Protein lin-28 homolog B (LIN28B) in Homo sapiens

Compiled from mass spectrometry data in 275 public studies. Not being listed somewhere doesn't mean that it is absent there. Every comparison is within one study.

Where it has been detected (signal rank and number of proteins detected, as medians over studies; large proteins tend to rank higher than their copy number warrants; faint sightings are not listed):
- placental villi (Homo sapiens with Zika virus); no. 55 of 3200 (1 study)
- placental villi; no. 140 of 3200 (1 study)
- trophectoderm-like cells; no. 510 of 8600 (1 study)
- chorionic villi; no. 300 of 1500 (1 study)
- BeWo b30 cells; no. 510 of 4000 (1 study)
- trophoblast stem cells; no. 660 of 5200 (2 studies, 640 to 680)
- Huh7 cells; no. 740 of 5600 (12 studies, middle half 430 to 1200)
- Huh7 cells (Homo sapiens with Zika virus); no. 450 of 1800 (1 study)
- naive pluripotent stem cells; no. 710 of 4300 (1 study)
- Huh7 cells (Homo sapiens with Dengue virus); no. 560 of 1800 (1 study)
- embryoid bodies; no. 1200 of 7200 (1 study)
- placenta; no. 640 of 2100 (2 studies, 630 to 640)
- placenta barrier model; no. 1200 of 7000 (1 study)
- VL-17A cells; no. 1200 of 6100 (1 study)
- iPSC-derived cardiomyocytes; no. 1300 of 6200 (3 studies, 1100 to 2300)
- ACH-3P cells; no. 810 of 2600 (1 study)
- Huh7 cells (Homo sapiens with Severe acute respiratory syndrome coronavirus 2); no. 1500 of 7600 (1 study)
- Huh7 cells (Homo sapiens with SARS coronavirus); no. 1400 of 6500 (1 study)
- Huh7 cells (Homo sapiens with Poliovirus); no. 720 of 1800 (1 study)
- Flp-In T-REx 293 cells; no. 1600 of 8300 (1 study)
- 2102Ep cells; no. 1000 of 3200 (1 study)
- Huh7 cells (Homo sapiens with MERS coronavirus); no. 1600 of 6900 (1 study)
- Huh-7 Lunet cells; no. 1100 of 2700 (1 study)
- A2780 cells; no. 1600 of 6100 (4 studies, 1200 to 2300)
- iPSC-derived neurons; no. 1700 of 6800 (6 studies, 1100 to 2800)
- induced neurons; no. 1700 of 5900 (5 studies, 1100 to 2200)
- pluripotent stem cells; no. 1800 of 5600 (1 study)
- neural stem cells; no. 2200 of 8400 (2 studies, 880 to 3500)
- hESC-derived organoids; no. 2100 of 7200 (1 study)
- BE(2)-C cells; no. 1800 of 5400 (2 studies, 1300 to 2300)
- iPSC-derived dopaminergic neurons; no. 2300 of 8800 (1 study)
- iPSC-derived cardiac cells; no. 2100 of 6800 (1 study)
- H1299 cells; no. 2200 of 7300 (3 studies, 1600 to 4800)
- iPSC-derived podocytes; no. 1500 of 3400 (1 study)
- neural stem cell spheroids; no. 1400 of 2600 (1 study)
- induced pluripotent stem cells; no. 2300 of 7300 (18 studies, middle half 1800 to 2400)
- iPS cells; no. 2300 of 7100 (2 studies, 1500 to 3000)
- neural progenitor cells; no. 2300 of 7500 (2 studies, 1600 to 3100)
- brainstem organoids; no. 1500 of 3000 (1 study)
- K562 cells; no. 2100 of 6000 (22 studies, middle half 1500 to 3000)
- HepG2 cells; no. 2300 of 7000 (16 studies, middle half 2100 to 2500)
- 293T cells; no. 2400 of 7600 (1 study)
- 293T cells (Homo sapiens with Severe acute respiratory syndrome coronavirus 2); no. 2400 of 7600 (1 study)
- SK-N-BE(2) cells; no. 2300 of 6800 (2 studies, 1100 to 3600)
- H9 embryonic stem cells; no. 1900 of 4600 (1 study)
- RD cells; no. 2500 of 7700 (2 studies, 2000 to 3000)
- HEL cells; no. 2100 of 5500 (1 study)
- LNCaP-abl cells; no. 1200 of 1900 (1 study)
- SK-N-BE(2)-C cells; no. 2000 of 4700 (1 study)
- lentoid bodies; no. 2700 of 8700 (1 study)
- iPSC-derived cardiomyocyte differentiation culture; no. 2000 of 4400 (1 study)
- blastocyst; no. 2300 of 5800 (1 study)
- T2 cells; no. 2100 of 4700 (1 study)
- iPSC-derived midbrain progenitor cells; no. 2500 of 6700 (1 study)
- iPSC-derived cortical neurons; no. 2100 of 4600 (1 study)
- HEK293T cells; no. 2300 of 5600 (34 studies, middle half 1900 to 2800)
- HEK293 cells; no. 2600 of 7000 (33 studies, middle half 2200 to 2900)
- HEK293T cells (Homo sapiens with Severe acute respiratory syndrome coronavirus 2); no. 2300 of 5200 (1 study)
- imBMEP-A cells; no. 1900 of 3500 (1 study)
- embryonic stem cells; no. 2700 of 7200 (5 studies, 1900 to 3000)
- H460 cells; no. 2600 of 6500 (1 study)
- cancer cell lines; no. 2800 of 7300 (1 study)
- LUHMES cells; no. 2300 of 4700 (2 studies, 2200 to 2300)
- P12-ICHIKAWA cells; no. 1900 of 3300 (1 study)
- kidney organoids; no. 2000 of 3500 (1 study)
- ChiPS4 cells; no. 2100 of 3900 (1 study)
- iPSC-derived myoblasts; no. 2600 of 5700 (1 study)
- T-REx-293 cells; no. 3000 of 7100 (2 studies, 2400 to 3500)
- Expi293F cells; no. 2100 of 3400 (1 study)
- SK-MEL-2 cells; no. 2900 of 6600 (1 study)
- Flp-In 293 cells; no. 3100 of 7700 (1 study)
- HEL92.1.7 cells; no. 2800 of 5800 (1 study)
- QBI-293 cells; no. 3000 of 7000 (1 study)
- WM239A cells; no. 3100 of 7200 (1 study)
- HEK293 Flp-In cells; no. 3500 of 8400 (1 study)
- microglia; no. 3300 of 7200 (1 study)
- iPSC-derived neuronal cells; no. 3500 of 7600 (1 study)
- iPSC-derived endothelial cells; no. 3400 of 6700 (1 study)
- A549-ACE2 cells (Homo sapiens with Severe acute respiratory syndrome coronavirus 2); no. 3000 of 5200 (1 study)
- THP-1 cells; no. 3300 of 6100 (3 studies, 2100 to 4300)
- iPSC-derived microglia; no. 3500 of 6700 (2 studies, 3400 to 3600)
- OCI-AML2 cells; no. 2800 of 4400 (1 study)
- Huh7 xenograft tumor (Homo sapiens with Mus musculus); no. 2800 of 4400 (1 study)
- HL-60 cells; no. 3300 of 5900 (1 study)
- 2-cell embryo; no. 3300 of 6100 (1 study)
- KBM-7 cells; no. 3700 of 7500 (1 study)
- A549-ACE2 cells; no. 3100 of 5100 (1 study)
- HAP1 cells; no. 3800 of 7100 (9 studies, middle half 3000 to 3900)
- stem cell-derived islets; no. 3200 of 4700 (1 study)
- brain organoids (Homo sapiens with Oropouche virus); no. 3500 of 5200 (1 study)
- induced hepatocytes; no. 3800 of 5900 (1 study)
- stem cell-derived cerebral organoids; no. 3700 of 5600 (1 study)
- Hep3B2.1-7 cells; no. 4100 of 6600 (1 study)
- cerebral organoids; no. 3700 of 5400 (3 studies, 220 to 4600)
- A673 cells; no. 4000 of 6300 (1 study)
- iPSC-derived neural cells; no. 4800 of 8300 (1 study)
- Kasumi-1 cells; no. 4100 of 5900 (1 study)
- Caco-2 cells (Homo sapiens with Severe acute respiratory syndrome coronavirus 2); no. 4200 of 6100 (2 studies, 3400 to 5000)
- U2OS cells; no. 5100 of 9000 (2 studies, 4700 to 5600)
- iPSC-derived macrophages; no. 5200 of 9100 (1 study)
- foreskin fibroblasts; no. 4700 of 7200 (1 study)
- TT cells; no. 5000 of 8100 (1 study)
- T-ALL cells; no. 4900 of 7500 (1 study)
- NALM-6 cells; no. 5100 of 8100 (1 study)
- Caco-2 cells; no. 4900 of 7400 (1 study)
- MD55A3 cells; no. 5000 of 7700 (1 study)
- U937 cells; no. 4900 of 7300 (1 study)
- HMy2.C1R cells; no. 5100 of 7700 (1 study)
- 1321N1 cells; no. 6100 of 11000 (1 study)
- HCT116 cells; no. 6300 of 11000 (1 study)
- SK-MEL-28 cells; no. 6500 of 11000 (1 study)
- PANC-1 cells; no. 5800 of 8600 (1 study)

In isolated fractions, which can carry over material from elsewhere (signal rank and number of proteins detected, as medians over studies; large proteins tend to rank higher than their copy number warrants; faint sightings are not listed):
- Huh7 cells, polysomes; no. 96 of 990 (1 study)
- Huh7 cells, polysomes (Homo sapiens with Zika virus); no. 99 of 960 (1 study)
- Huh7 cells, polysomes (Homo sapiens with Poliovirus); no. 100 of 990 (1 study)
- Huh7 cells, polysomes (Homo sapiens with Dengue virus); no. 110 of 880 (1 study)
- KU812 cells, RNA-binding proteome; no. 180 of 1400 (1 study)
- Expi293F cells, ribosomes; no. 100 of 410 (1 study)
- virions (Zaire ebolavirus with Homo sapiens); no. 360 of 3300 (1 study)
- HEK293F cells, sucrose cushion pellet; no. 360 of 2000 (1 study)
- JEG-3 cells, extracellular vesicles (Homo sapiens with Zika virus); no. 340 of 1600 (1 study)
- naive pluripotent stem cells, chromatin; no. 690 of 5600 (1 study)
- JEG-3 cells, extracellular vesicles; no. 380 of 1600 (1 study)
- HEK293 cells, chromatin; no. 720 of 4500 (1 study)
- Huh7 cells, cytoplasm; no. 1000 of 5700 (1 study)
- Huh7 cells, nucleus; no. 950 of 4200 (1 study)
- HEK293T cells, microsomes; no. 1300 of 5600 (1 study)
- HEK293F cells, nucleus; no. 1400 of 5100 (1 study)

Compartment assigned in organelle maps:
- nucleus; U2OS cells, NCI-H2009 cells, Flp-In 293 cells

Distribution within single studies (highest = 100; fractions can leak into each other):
- liver cancer cell lines 100, bone cancer cell lines 56, haematopoietic and lymphoid cancer cell lines 23, esophagus cancer cell lines 22, down to thyroid cancer cells 3
- embryoid bodies 100, induced pluripotent stem cells 79, foreskin fibroblasts 16
- induced pluripotent stem cells 100, HT-29 cells 9, RKO cells 7
- embryoid bodies 100, embryonic stem cells 85, foreskin fibroblasts 35
- embryonic stem cells 100, embryoid bodies 73, foreskin fibroblasts 27
- HEL92.1.7 cells 100, Kasumi-1 cells 38, SIG-M5 cells 32, THP-1 cells 28, down to NB4 cells 6
- P12-ICHIKAWA cells 100, DND-41 cells 81, ALL-SIL cells 69, BE-13 cells 58, down to CCRF-HSB-2 cells 5
- 2102Ep cells 100, embryonic stem cells 48
- induced pluripotent stem cells 100, iPSC-derived endothelial cells 36
- HEK293T cells 100, U2OS cells 14, HCT116 cells 3, RPE1 cells 3
- Huh7 cells 100, PLC/PRF/5 cells 43, HLF cells 21, HLE cells 16, down to SNU-182 cells 2
- K562 cells 100, SK-MEL-2 cells 29, BLM cells 6
- HepG2 cells 100, K562 cells 35, HEK293 cells 16, A549 cells 4, down to U2OS cells 2
- Huh7 cells 100, PLC/PRF/5 cells 43, HLF cells 20, HLE cells 15, down to SNU-182 cells 2
- K562 cells 100, NOMO-1 cells 17
- fractions of HEK293T cells: microsomes 100, SEC61b-positive ER membrane vesicles 51, whole 42

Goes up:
- brain organoids derived from human induced pluripotent stem cells; prototypic OROV BeAn infection vs mock: 2.8× (n=3)
- human H460 lung cancer cells; TM9SF2 knockdown vs non-targeting shRNA control: 1.5× (n=3)
- human HEK293 cells; MRPS31 knockout vs wild type: 1.7× (n=4)
- human Huh7.5 hepatoma cells transduced with lentivirus; Zika virus infection vs mock, in empty-vector control cells: 1.7× (n=4)
- H9 human embryonic stem cells differentiating into induced neurons by NGN2 induction; day 8 vs day 0 of neuronal differentiation: 1.7× (n=2)
- H9 human embryonic stem cells differentiating into induced neurons by NGN2 induction; day 10 vs day 0 of neuronal differentiation: 1.8× (n=2)
- H9 human embryonic stem cells differentiating into induced neurons by NGN2 induction; day 12 vs day 0 of neuronal differentiation: 1.6× (n=2)
- human iPSC-derived NGN2-induced glial-free excitatory neurons (igNeurons) differentiated from iPSCs; 9 days of differentiation vs undifferentiated iPSCs: 2.1× (n=3)
- human iPSC-derived cells carrying doxycycline-inducible NGN2, cultured feeder-free; day 7 of neuronal induction vs undifferentiated iPSCs: 2.8× (n=3)
- human iPSC-derived cells carrying doxycycline-inducible NGN2, cultured feeder-free; day 14 of neuronal induction vs undifferentiated iPSCs: 2.4× (n=3)
- human induced pluripotent stem cells 201B7 vs human dermal fibroblasts HDF1388 in culture; iPSC 201B7 vs parental dermal fibroblasts: quantified only in iPSC (n=3)
- human KOLF2.1J iPSCs differentiated into neurons in culture; day 3 of neuronal differentiation vs undifferentiated iPSCs: 1.6× (n=5)
- human KOLF2.1J iPSCs differentiated into neurons in culture; day 7 of neuronal differentiation vs undifferentiated iPSCs: 3.2× (n=5)
- human KOLF2.1J iPSCs differentiated into neurons in culture; day 10 of neuronal differentiation vs undifferentiated iPSCs: 2.9× (n=5)
- human KOLF2.1J iPSCs differentiated into neurons in culture; day 14 of neuronal differentiation vs undifferentiated iPSCs: 2.7× (n=5); this study has 2 more such comparisons
- human NGN3-inducible iPSC-derived neurons (NGN3m line) differentiated in culture; day 5 vs day 0 of doxycycline-induced NGN3 differentiation: 1.8× (n=3)
- human NGN3-inducible iPSC-derived neurons (NGN3m line) differentiated in culture; day 5 vs day 3 of doxycycline-induced NGN3 differentiation: 1.6× (n=3)
- human JMSU1 bladder cancer cells; erdafitinib-resistant vs parental: 1.8× (n=3)
- human K029A melanoma cells; chronic BRAF-inhibitor resistant vs parental, both DMSO-treated: 18× (n=3)
- formalin-fixed paraffin-embedded liver tissue from patients with hepatocellular carcinoma; lymphocyte-rich hepatocellular carcinoma vs adjacent normal tissue: 2× (n=13)
- human LUHMES cells differentiated towards neurons in culture; day 15 of differentiation vs day 0, wild type: 1.6× (n=3)
- 3D neural stem cell spheroids derived from human SBAD2 iPSCs by neural induction vs human SBAD2 induced pluripotent stem cells; day 21 neural stem cells vs day 0 iPSCs: 1.6× (n=5)

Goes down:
- 10-week cortical organoids differentiated from human induced pluripotent stem cells vs human induced pluripotent stem cells (UCLiOO017-A-1 line); cortical organoids (IDMA medium) vs undifferentiated iPSCs: quantified only in iPSC (n=3)
- embryoid bodies differentiated from human HS980 embryonic stem cells vs human HS980 embryonic stem cells; embryoid body differentiation vs undifferentiated stem cells: 1.4× (n=3)
- human HEK293T cells; MG132 vs DMSO in complete medium: 1.6× (n=4)
- human HEK293T cells; MG132 vs DMSO in cysteine-free medium: 1.6× (n=4)
- polysomes isolated from human Huh7 cells; poliovirus (3 h) vs mock: 2× (n=3)
- H9 human embryonic stem cells differentiating into induced neurons by NGN2 induction; day 2 vs day 0 of neuronal differentiation: 1.7× (n=2)
- human iPSC-derived cardiomyocytes; day 60 vs day 5 of maturation, wild type: quantified only in WT day 5 (n=3)
- human iPSC-derived cardiomyocytes; day 60 vs day 5 of maturation, cTnC D65A mutant: quantified only in D65A day 5 (n=3)
- human iPSC-derived endothelial cells vs human induced pluripotent stem cells; iPSC-derived endothelial cells (day 21) vs undifferentiated iPSCs: 2.6× (n=3)
- human induced pluripotent stem cells differentiated into keratinocytes in culture; passage 0 vs day 17 of differentiation: 1.9× (n=5)
- human NGN3-inducible iPSC-derived neurons (NGN3m line) differentiated in culture; day 1 vs day 0 of doxycycline-induced NGN3 differentiation: 1.7× (n=3)
- human Ff-I01 iPSCs differentiated into hepatocyte-like cells in 2D culture; day 7 of differentiation vs day 0 iPSCs: 1.3× (n=3)
- human Ff-I01 iPSCs differentiated into hepatocyte-like cells in 2D culture; day 9 of differentiation vs day 0 iPSCs: 1.5× (n=3)
- human Ff-I01 iPSCs differentiated into hepatocyte-like cells in 2D culture; day 11 of differentiation vs day 0 iPSCs: 1.7× (n=3)
- human Ff-I01 iPSCs differentiated into hepatocyte-like cells in 2D culture; day 13 of differentiation vs day 0 iPSCs: 2× (n=3); this study has 2 more such comparisons
- lysosomes isolated by Lyso-IP from human K562 CRISPRi cells (total lysosomal extract); ATP6V1E1 knockdown vs non-targeting control: 1.6× (n=3)
- human NB1 neuroblastoma cells; ALKAL2 with lorlatinib vs ALKAL2 alone, 24 h: 1.4× (n=2)
- human PANC-1 pancreatic cancer cells; RMC-7977 (168 h) vs DMSO: 3.4× (n=3)
- pancreatic cells differentiated in vitro from human embryonic stem cell line HUES8; day 59 duct-like organoids vs day 13 pancreatic progenitors: 1.9× (n=3)
- human RD embryonal rhabdomyosarcoma cells; STAU1 knockdown vs control: 7× (n=3)
- human RD-ES Ewing sarcoma cells with doxycycline-inducible EWSR1-FLI1 shRNA; doxycycline-induced EWSR1-FLI1 knockdown vs untreated: 2.6× (n=3)
- human SH-SY5Y neuroblastoma cells; differentiated vs undifferentiated, wild type: 1.8× (n=3)
- PMA-differentiated human THP-1 macrophages vs human THP-1 cells; PMA-differentiated M0 macrophages vs undifferentiated THP-1 monocytes: 2.3× (n=3)

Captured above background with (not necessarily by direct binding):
- tagged-bait pull-downs from human Flp-In T-REx 293 cells; ADAR1 p110 wild-type bait vs GFP control bait, no interferon: 17× (n=3)
- tagged-bait pull-downs from human Flp-In T-REx 293 cells; ADAR1 p150 wild-type bait vs GFP control bait, no interferon: 7.8× (n=2)
- tagged-bait pull-downs from human Flp-In T-REx 293 cells; ADAR1 p110 wild-type bait vs GFP control bait, interferon treated: 18× (n=3)
- tagged-bait pull-downs from human Flp-In T-REx 293 cells; ADAR1 p150 wild-type bait vs GFP control bait, interferon treated: 7.5× (n=3)
- anti-GFP pull-downs from human HEK293 cells expressing ZCCHC4-GFP vs anti-GFP pull-downs from human HEK293 cells expressing GFP; ZCCHC4-GFP pull-down vs GFP alone: 10× (n=6)
- biotinylated RNA oligonucleotide pull-downs from nuclear extract of human HEK293 cells; PTBP1 decoy oligonucleotide pull-down vs scrambled oligonucleotide pull-down: 2.5× (n=3)
- poly(A) RNA-bound proteins from mitochondria isolated from 4-thiouridine-labelled human HEK293e cells; UV crosslinked vs non-crosslinked: 5.8× (n=6)
- anti-MafB immunoprecipitates from human HEK-293 cells; MafB-transfected anti-MafB pull-down vs control pull-down: quantified only in MafB (n=3)
- anti-GFP co-IPs from human HEK293T cells expressing eGFP-tagged proteins; wild-type eGFP-FUS co-IP vs FLAG-eGFP control co-IP: quantified only in WT FUS (n=3)
- anti-GFP co-IPs from human HEK293T cells expressing eGFP-tagged proteins; P525L eGFP-FUS co-IP vs FLAG-eGFP control co-IP: quantified only in P525L FUS (n=3)
- human 293T cells; organic solvent extraction followed by Ti4+-IMAC capture vs total cell lysate: 27× (n=3)
- human 293T cells; organic solvent extraction of cross-linked nucleic acid-protein complexes vs total cell lysate: 5.4× (n=3)
- anti-FLAG pull-downs from human HEK293T cells; Flag-YTHDC1 pull-down vs empty vector pull-down: 4.9× (n=3)
- lysates of interferon-treated, differentiated HBV-replicating HepG2H1.3 cells, pulled down with streptavidin beads; single-stranded DNA oligomer 033 pull-down vs beads only: quantified only in ssDNA 033 (n=4)
- lysates of interferon-treated, differentiated HBV-replicating HepG2H1.3 cells, pulled down with streptavidin beads; single-stranded DNA oligomer 034 pull-down vs beads only: quantified only in ssDNA 034 (n=4)
- lysates of interferon-treated, differentiated HBV-replicating HepG2H1.3 cells, pulled down with streptavidin beads; single-stranded DNA oligomer 035 pull-down vs beads only: quantified only in ssDNA 035 (n=4)
- lysates of interferon-treated, differentiated HBV-replicating HepG2H1.3 cells, pulled down with streptavidin beads; double-stranded DNA oligomer 034 pull-down vs beads only: quantified only in dsDNA 034 (n=4)
- anti-HA pull-downs from human Huh7.5 hepatoma cells; HA-tagged IGF2BP2 pull-down vs empty-vector control pull-down, mock-infected: quantified only in IGF2BP2 mock (n=5)
- anti-HA pull-downs from human Huh7.5 hepatoma cells; HA-tagged IGF2BP2 pull-down vs empty-vector control pull-down, Zika virus-infected: quantified only in IGF2BP2 ZIKV (n=5)

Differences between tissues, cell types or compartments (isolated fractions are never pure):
- Homo sapiens; embryonal carcinoma cells vs foreskin fibroblasts: quantified only in EC cells (n=3)
- Homo sapiens cultured cells; nucleus vs cytoplasm in mock-infected cells: 21× higher (n=4)
- Homo sapiens; embryonic stem cells vs foreskin fibroblasts: quantified only in hESCs (n=3)
- Homo sapiens; fibroblasts vs iPSCs: 4.4× lower (n=3)
- Homo sapiens; foreskin fibroblasts vs H9 embryonic stem cells: 2.4× lower (n=3)
- Homo sapiens; foreskin fibroblasts vs HS980 embryonic stem cells: 3.6× lower (n=3)
- Homo sapiens HEK293F cells; nuclear fraction vs cytoplasmic fraction: 2.5× higher (n=4)
- human HEK293T cells expressing cleavable epitope-tagged SEC61b; microsomes vs cell lysate: 2.3× higher (n=3)
- Homo sapiens; HepG2 cells vs PH5CH hepatocytes: quantified only in HepG2 (n=3)
- Homo sapiens; HLE cells vs PH5CH hepatocytes: quantified only in HLE (n=3)
- Homo sapiens; HT-29 cells vs iPSCs: 11× lower (n=3)
- Homo sapiens; Huh-7 Lunet hepatoma cells vs HEK293 cells: quantified only in Huh-7 Lunet (n=4)
- Homo sapiens; HUVECs vs iPSCs: quantified only in iPSC (n=3)
- Homo sapiens iPSC-derived cortical neurons; neurites vs somata, wild-type ZNF804A: 2× lower (n=5)
- Homo sapiens; RKO cells vs iPSCs: 15× lower (n=3)

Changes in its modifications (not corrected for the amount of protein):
- S105 phosphorylation (Q6ZN17): human pluripotent stem cells differentiating into cerebral organoids; 8 days vs 0 min of differentiation: 1.8× lower (n=4)